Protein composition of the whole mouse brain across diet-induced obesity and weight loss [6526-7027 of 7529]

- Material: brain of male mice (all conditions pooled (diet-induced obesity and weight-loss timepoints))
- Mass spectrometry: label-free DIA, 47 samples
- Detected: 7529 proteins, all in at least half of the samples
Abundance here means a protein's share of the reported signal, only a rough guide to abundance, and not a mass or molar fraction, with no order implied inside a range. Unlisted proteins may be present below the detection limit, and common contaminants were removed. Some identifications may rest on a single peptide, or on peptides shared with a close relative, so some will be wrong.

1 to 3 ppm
Acbd7; Acss3; Actn3; Adcyap1; Adh7; Adprm; Adra2a; Afg2a; Afm; Alg3; Alk; Alkbh3; Amy2a5.
Ano3; Ap4b1; Ap5z1; Apbb2; Apoa2; Apoc3; Aptx; Aqr; Arel1; Arfrp1; Arhgap33; Arhgap6; Arhgef28.
Arhgef40; Arl2bp; Arl5a; Arl6ip4; Armc9; Ascc3; Atg13; Atn1; Atp11c; Atp6v0a2; Atp8b1; Atxn1l; Aven.
B3glct; Bahcc1; Bbs4; Bdnf; Bod1l; Borcs7; Brd9; C2cd2; C4b; Ca12; Caap1; Cacul1; Camta1.
Carmil3; Caskin2; Casp6; Cblb; Cbln4; Ccdc12; Ccdc28b; Cdc27; Cdh7; Cdr2l; Cep131; Cep43; Cfap96.
Cfd; Cgref1; Cic; Clip4; Cluap1; Cnn1; Coa6; Cobl; Colgalt1; Copz2; Crhbp; Crls1; Crtc3.
Cry2; Csf1r; Ctdspl2; Ctu1; Cux1; Cxcr4; Cxxc1; Cyp2u1; Cyp4f3; Dbh; Dcaf5; Ddx41; Ddx47.
Dennd4c; Dennd6a; Dffa; Dhtkd1; Dmac2; Dnaaf5; Dnal4; Dock11; Dock2; Dock6; Dolk; Dpagt1; Dpf3.
Dpy19l3; Drp2; Dusp12; Dvl1; Dvl2; Eapp; Ecel1; Edem3; Eed; Eif1a; Eloa; Emsy; Engase.
Epha6; Ephb4; Ephb6; Ercc1; Ero1b; Esrrg; Ess2; Extl3; Fa2h; Fam76a; Fat2; Fat3; Fbxo11.
Fbxo31; Fbxw5; Fem1b; Fhod3; Fiz1; Fkbpl; Flcn; Flywch2; Fmo2; Foxo1; Foxp1; Foxred1; Ftsj3.
Fut11; Fut9; Fv1; Fzd3; Gal3st3; Galns; Gas6; Gatad2a; Gcc1; Gla; Glce; Gna14; Gpatch8/Znf804a.
Gpn1; Gpr101; Gpr62; Grin2d; Gtf2e1; Gtf2e2; Gtf2h2; Hacl1; Hcls1; Hdac10; Herpud1; Hk2; Hkdc1.
Hmgn3; Hpf1; Ift172; Ift46; Ift81; Ift88; Iftap; Igdcc4; Ighg1; Ighv1-62-3/Ighv1-72; Igkv9-120; Insyn1; Insyn2a.
Ints11; Ints12; Ints6; Ints9; Irak1; Irf2bp1; Itfg2; Itgb3; Itih1; Jak2; Jchain; Kcnh1; Kcnh2.
Kcnk2; Kcnq5; Kctd3; Kif11; Kif3c; Klhdc2; Klhl13; Kmt2a; Kti12; Lats1; Leo1; Llph; Lpcat2.
Lrp11; Lrrc4; Lrrc49; Lyrm1; Lztr1; Mad2l1bp; Man1b1; Manba; Manbal; Maneal; Map3k20; Mapk4; Mapkapk2.
Mast4; Mau2; Max; Maz; Mcm3ap; Med1; Med14; Med15; Med29; Med4; Men1; Mepce; Mettl15.
Mid1ip1; Mier1; Mme; Mmp7; Morc2a; Mphosph6; Mrpl33; Mtfmt; Mthfsd; Mtmr10; Mtmr14; Mttp; Myo16.
Myo1e; Myrip; N4bp1; N4bp3; Naa11; Nacc2; Nav3; Nbr1; Ncbp3; Ncf2; Ncoa2; Ndor1; Nectin3.
Nek1; Nek4; Neu3; Neurl4; Nfib; Niban1; Nol4; Nos3; Npas3; Nprl2; Npy1r; Nsd3; Nudt13.
Nxpe2; Nxph2/Nxph1; Oard1; Otud5; P01644 (Ig kappa chain V-V region HP R16.7); P01654 (Ig kappa chain V-III region PC 2880/PC 1229); P01843 (Ig lambda-1 chain C region); P06330 (Ig heavy chain V region AC38 205.12); P0C913 (Overexpressed in colon carcinoma 1 protein homolog); P2rx7; Paat; Palm3; Pan3.
Panx2; Patl1; Paxbp1; Pcdh19; Pcdha10; Pcnt; Pcnx1; Pcnx3; Pdcl3; Pde4dip; Pde9a; Pdgfd; Pdgfrb.
Pecr; Pex1; Pex13; Phf21a; Phkg2; Pigo; Pik3cg; Pip5k1b; Pla2g4a; Pld1; Plek; Plekha7; Plekhm2.
Plppr2; Plxna3; Pm20d1; Pml; Podnl1; Pold1; Pold3; Polr1a; Polr2l; Polrmt; Pop4; Prdm8; Prkcq.
Prorp; Prpf18; Ptpn12; Ptprk; Ptpro; Ptprt; Pus1; Pwp2; Pwwp3a; Pxmp2; Q3U595 (Synaptic plasticity regulator PANTS); Q3U6N9 (UPF0488 protein C8orf33 homolog); Q8BGC1 (UPF0489 protein C5orf22 homolog).
Qsox2; Rab5if; Radil; Rag2; Rapgef3; Rapgefl1; Raver1; Rbbp6; Rbl2; Rbm12b2; Rbm33; Ret; Rfc1.
Rfc2; Rfc3; Rfc5; Rgcc; Rgn; Rhpn2; Ring1; Riox1; Rnaseh2b; Rnf157; Rnf5; Rpf2; Rpgr.
Rpia; Rpp25; Rpp40; Rrm1; Rtf2; Rxrb; Ryr3; Saal1; Sall2; Satb2; Scn4a; Scn9a; Sdhaf1.
Selenow; Senp2; Serpinc1; Serpinf2; Serping1; Sgsm3; Sh2d3c; Sh3bp5l; Shroom1; Sin3b; Sipa1; Slain2; Slc22a5.
Slc25a17; Slc25a26; Slc35f1; Slc36a4; Slc39a14; Slc39a3; Slc4a2; Slit3; Smad1; Smg6; Smim29; Smox; Snip1.
Snrnp27; Sorcs1; Sowahb; Spen; Spns1; Spry2; Ssh2; St3gal5; Stat2; Steep1; Stk38; Stx2; Stxbp2.
Stxbp4; Sult1b1; Sult1c1; Surf6; Suz12; Synm; Taf8; Tamalin; Tango6; Tapbp; Tbc1d1; Tbc1d4; Tbc1d8.
Tbl1x; Tbl3; Tcf20; Tdp1; Telo2; Tgs1; Thada; Thoc7; Tlk1; Tma16; Tmcc3; Tmem198; Tmem209.
Tmem59; Tmem62; Tmf1; Tmtc3; Tmub2; Tnfaip8; Tnfaip8l3; Top2a; Tor2a; Tpgs2; Tprn; Trak1; Trim33.
Trmt11; Trmt61a; Ttbk2; Tut4; Txnrd3; Ube2e2; Ubr5; Unc119; Unc5b; Unc5d; Unc80; Unc93b1; Uqcc5.
Urgcp; Usp12; Usp20; Usp48; Utp18; Vamp8; Vangl2; Vstm2b; Wapl; Wdfy2; Wdr70; Xkr6; Xrcc6.
Yap1; Ydjc; Yipf3; Ythdf2; Zbtb18; Zcrb1; Zdhhc8; Zeb2; Zfhx2; Zfx; Zhx1; Zmat3; Zmiz2.
Znf219; Znf280d; Znf330; Znf346; Znf385b; Znf473; Zscan26; Zswim8.